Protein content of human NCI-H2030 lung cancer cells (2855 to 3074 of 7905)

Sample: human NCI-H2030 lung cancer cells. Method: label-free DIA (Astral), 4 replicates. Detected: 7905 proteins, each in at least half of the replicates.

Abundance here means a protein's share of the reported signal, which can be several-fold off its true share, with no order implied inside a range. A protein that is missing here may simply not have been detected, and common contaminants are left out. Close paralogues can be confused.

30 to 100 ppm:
AAAS (Aladin); ABHD11 (sn-1-specific diacylglycerol lipase ABHD11); ACAA1 (3-ketoacyl-CoA thiolase, peroxisomal); ACTN2 (Alpha-actinin-2); AKR1E2 (1,5-anhydro-D-fructose reductase); ALDH16A1 (Aldehyde dehydrogenase family 16 member A1); ALDH6A1 (Methylmalonate-semialdehyde/malonate-semialdehyde dehydrogenase [acylating], mitochondrial); ANAPC7 (Anaphase-promoting complex subunit 7); ANKFY1 (Rabankyrin-5); APLP2 (Amyloid beta precursor like protein 2); APPL1 (DCC-interacting protein 13-alpha); ARHGAP18 (Rho GTPase-activating protein 18); ARIH1 (E3 ubiquitin-protein ligase ARIH1); ARL6IP6 (ADP-ribosylation factor-like protein 6-interacting protein 6); ASCC3 (Activating signal cointegrator 1 complex subunit 3); ASF1B (Histone chaperone ASF1B); ATP2B1 (Plasma membrane calcium-transporting ATPase 1); BCS1L (Mitochondrial chaperone BCS1); BLM (RecQ-like DNA helicase BLM); BPNT2 (Golgi-resident adenosine 3',5'-bisphosphate 3'-phosphatase); BUD13 (BUD13 homolog); C2orf49 (Ashwin); CCDC88A (Girdin); CD320 (CD320 antigen); CDC40 (Pre-mRNA-processing factor 17).
CDKAL1 (Threonylcarbamoyladenosine tRNA methylthiotransferase); CEP170 (Centrosomal protein of 170 kDa); CHST14 (Carbohydrate sulfotransferase 14); CLASP1 (CLIP-associating protein 1); CLPB (Mitochondrial disaggregase); CMSS1 (Protein CMSS1); COG4 (Conserved oligomeric Golgi complex subunit 4); COMMD4 (COMM domain-containing protein 4); COPS7B (COP9 signalosome complex subunit 7b); CPT2 (Carnitine O-palmitoyltransferase 2, mitochondrial); CRNKL1 (Crooked neck-like protein 1); CSNK1D/CSNK1E (Casein kinase I isoform delta); CUL5 (Cullin-5); CWC27 (Spliceosome-associated protein CWC27 homolog); CYB5R1 (NADH-cytochrome b5 reductase 1); CYP51A1 (Lanosterol 14-alpha demethylase); DCTN4 (Dynactin subunit 4); DCTN5 (Dynactin subunit 5); DCTN6 (Dynactin subunit 6); DCUN1D1 (DCN1-like protein 1); DCUN1D5 (DCN1-like protein 5); DDAH1 (N(G),N(G)-dimethylarginine dimethylaminohydrolase 1); DDX20 (Probable ATP-dependent RNA helicase DDX20); DHX8 (ATP-dependent RNA helicase DHX8); DIDO1 (Death-inducer obliterator 1).
DIP2B (Disco-interacting protein 2 homolog B); DNAJA3 (DnaJ homolog subfamily A member 3, mitochondrial); DNAJC1 (DnaJ homolog subfamily C member 1); DNAJC13 (DnaJ homolog subfamily C member 13); DNTTIP1 (Deoxynucleotidyltransferase terminal-interacting protein 1); DR1 (Protein Dr1); EARS2 (Nondiscriminating glutamyl-tRNA synthetase EARS2, mitochondrial); EDC3 (Enhancer of mRNA-decapping protein 3); EEF2K (Eukaryotic elongation factor 2 kinase); EHBP1 (EH domain-binding protein 1); EIF2B4 (Translation initiation factor eIF2B subunit delta); EIF2D (Eukaryotic translation initiation factor 2D); EIF4E2 (Eukaryotic translation initiation factor 4E type 2); EXOC1 (Exocyst complex component 1); EXOC3 (Exocyst complex component 3); EXOC8 (Exocyst complex component 8); EXOSC1 (Exosome complex component CSL4); FADD (FAS-associated death domain protein); FADS1 (Acyl-CoA (8-3)-desaturase); FANCD2 (Fanconi anemia group D2 protein); FAR1 (Fatty acyl-CoA reductase 1); FASTKD2 (FAST kinase domain-containing protein 2, mitochondrial); FILIP1 (Filamin-A-interacting protein 1); FKBP14 (Peptidyl-prolyl cis-trans isomerase FKBP14); FNBP1L (Formin-binding protein 1-like).
GATAD2B (Transcriptional repressor p66-beta); GET4 (Golgi to ER traffic protein 4 homolog); GFM2 (Ribosome-releasing factor 2, mitochondrial); GLYR1 (Cytokine-like nuclear factor N-PAC); GOLGA2 (Golgin subfamily A member 2); GOLPH3 (Golgi phosphoprotein 3); GOPC (Golgi-associated PDZ and coiled-coil motif-containing protein); GPAA1 (GPI-anchor transamidase component GPAA1); GTF3C2 (General transcription factor 3C polypeptide 2); HAUS7 (HAUS augmin-like complex subunit 7); HERC4 (Probable E3 ubiquitin-protein ligase HERC4); HIKESHI (Protein Hikeshi); HSD17B12 (Very-long-chain 3-oxoacyl-CoA reductase); INTS13 (Integrator complex subunit 13); ITPK1 (Inositol-tetrakisphosphate 1-kinase); ITSN2 (Intersectin-2); KCMF1 (E3 ubiquitin-protein ligase KCMF1); KIF20A (Kinesin-like protein KIF20A); LARP7 (La-related protein 7); LGMN (Legumain); LMF2 (Lipase maturation factor 2); LRRC40 (Leucine-rich repeat-containing protein 40); LSM1 (U6 snRNA-associated Sm-like protein LSm1); LSS (Lanosterol synthase); LTN1 (E3 ubiquitin-protein ligase listerin).
LYSMD2 (LysM and putative peptidoglycan-binding domain-containing protein 2); MAP4K5 (Mitogen-activated protein kinase kinase kinase kinase 5); MAP7D3 (MAP7 domain-containing protein 3); MDN1 (Midasin); MECR (Enoyl-[acyl-carrier-protein] reductase, mitochondrial); MFN2 (Mitofusin-2); MMAB (Corrinoid adenosyltransferase MMAB); MRM1 (rRNA methyltransferase 1, mitochondrial); MRPL30 (Large ribosomal subunit protein uL30m); MRPL55 (Large ribosomal subunit protein mL55); MTG1 (Mitochondrial ribosome-associated GTPase 1); NAGA (Alpha-N-acetylgalactosaminidase); NAPG (Gamma-soluble NSF attachment protein); NBAS (NBAS subunit of NRZ tethering complex); NCAPG2 (Condensin-2 complex subunit G2); NDUFB7 (NADH dehydrogenase [ubiquinone] 1 beta subcomplex subunit 7); NEBL (Nebulette); NEDD4 (E3 ubiquitin-protein ligase NEDD4); NFAT5 (Nuclear factor of activated T-cells 5); NHLRC2 (NHL repeat-containing protein 2); NMD3 (60S ribosomal export protein NMD3); NSUN2 (RNA cytosine C(5)-methyltransferase NSUN2); NUDT2 (Bis(5'-nucleosyl)-tetraphosphatase [asymmetrical]); NUP160 (Nuclear pore complex protein Nup160); NUP188 (Nucleoporin NUP188).
NUP85 (Nuclear pore complex protein Nup85); OARD1 (ADP-ribose glycohydrolase OARD1); ORC2 (Origin recognition complex subunit 2); PACS1 (Phosphofurin acidic cluster sorting protein 1); PARP2 (Poly [ADP-ribose] polymerase 2); PATL1 (Protein PAT1 homolog 1); PDHX (Pyruvate dehydrogenase protein X component, mitochondrial); PEX11B (Peroxisomal membrane protein 11B); PIGK (GPI-anchor transamidase); PIMREG (Protein PIMREG); PITHD1 (PITH domain-containing protein 1); POLD2 (DNA polymerase delta subunit 2); POLR1B (DNA-directed RNA polymerase I subunit RPA2); POLR1D (DNA-directed RNA polymerases I and III subunit RPAC2); PON2 (Serum paraoxonase/arylesterase 2); POP1 (Ribonucleases P/MRP protein subunit POP1); PPIG (Peptidyl-prolyl cis-trans isomerase G); PPP1R8 (Nuclear inhibitor of protein phosphatase 1); PPP2R5E (Serine/threonine-protein phosphatase 2A 56 kDa regulatory subunit epsilon isoform); PPP3CA (Protein phosphatase 3 catalytic subunit alpha); PPP4R1 (Serine/threonine-protein phosphatase 4 regulatory subunit 1); PRAF2 (PRA1 family protein 2); PTGES (Prostaglandin E synthase); PTPN6 (Tyrosine-protein phosphatase non-receptor type 6); PTTG1IP (Pituitary tumor-transforming gene 1 protein-interacting protein).
QTRT1 (Queuine tRNA-ribosyltransferase catalytic subunit 1); RAB9A (Ras-related protein Rab-9A); RAMAC/RAMACL (RNA guanine-N7 methyltransferase activating subunit); RAP1GAP2 (Rap1 GTPase-activating protein 2); RASA1 (Ras GTPase-activating protein 1); RB1CC1 (RB1-inducible coiled-coil protein 1); RBM10 (RNA-binding protein 10); RBM42 (RNA-binding protein 42); RBM48 (RNA-binding protein 48); RETSAT (All-trans-retinol 13,14-reductase); RIF1 (Telomere-associated protein RIF1); RIMOC1 (RAB7A-interacting MON1-CCZ1 complex subunit 1); RINT1 (RAD50-interacting protein 1); RPF1 (Ribosome production factor 1); RPS19BP1 (Active regulator of SIRT1); RSL24D1 (Probable ribosome biogenesis protein RLP24); SCPEP1 (Retinoid-inducible serine carboxypeptidase); SDAD1 (Protein SDA1 homolog); SEL1L (Protein sel-1 homolog 1); SENP3 (Sentrin-specific protease 3); SFXN3 (Sideroflexin-3); SGPP1 (Sphingosine-1-phosphate phosphatase 1); SH3GLB2 (Endophilin-B2); SIGMAR1 (Sigma non-opioid intracellular receptor 1); SIPA1L1 (Signal-induced proliferation-associated 1-like protein 1).
SLC35A4 (SLC35A4 upstream open reading frame protein); SMARCD2 (SWI/SNF-related matrix-associated actin-dependent regulator of chromatin subfamily D member 2); SMG1 (Serine/threonine-protein kinase SMG1); SPOUT1 (28S rRNA (uridine-N(3))-methyltransferase); STAM (Signal transducing adapter molecule 1); STAT5A/STAT5B (Signal transducer and activator of transcription 5A); STRN (Striatin); STRN4 (Striatin-4); STX18 (Syntaxin-18); SYF2 (Pre-mRNA-splicing factor SYF2); SYPL1 (Synaptophysin-like protein 1); TEX10 (Testis-expressed protein 10); TFB2M (Dimethyladenosine transferase 2, mitochondrial); TGOLN2 (Trans-Golgi network integral membrane protein 2); THOC1 (THO complex subunit 1); TIMM17A (Mitochondrial import inner membrane translocase subunit Tim17-A); TIMM29 (Mitochondrial import inner membrane translocase subunit Tim29); TK2 (Thymidine kinase 2, mitochondrial); TM9SF1 (Transmembrane 9 superfamily member 1); TMED5 (Transmembrane emp24 domain-containing protein 5); TMEM87A (Transmembrane protein 87A); TMX2 (Thioredoxin-related transmembrane protein 2); TNS3 (Tensin-3); TRAPPC2L (Trafficking protein particle complex subunit 2-like protein); TRIP12 (E3 ubiquitin-protein ligase TRIP12).
TTC27 (Tetratricopeptide repeat protein 27); TXLNG (Gamma-taxilin); UBA5 (Ubiquitin-like modifier-activating enzyme 5); UBE2L6 (Ubiquitin/ISG15-conjugating enzyme E2 L6); UBE2Q1 (Ubiquitin-conjugating enzyme E2 Q1); UBE4A (Ubiquitin conjugation factor E4 A); UBE4B (Ubiquitin conjugation factor E4 B); UTP11 (Probable U3 small nucleolar RNA-associated protein 11); VKORC1L1 (Vitamin K epoxide reductase complex subunit 1-like protein 1); VPS36 (Vacuolar protein-sorting-associated protein 36); WASL (Actin nucleation-promoting factor WASL); WDR26 (WD repeat-containing protein 26); WDR33 (pre-mRNA 3' end processing protein WDR33); XRCC4 (DNA repair protein XRCC4); YTHDF3 (YTH domain-containing family protein 3); ZFP91 (E3 ubiquitin-protein ligase ZFP91); ZFYVE16 (Zinc finger FYVE domain-containing protein 16); ZMYM3 (Zinc finger MYM-type protein 3); ZNF593 (Zinc finger protein 593); ZNF638 (Zinc finger protein 638).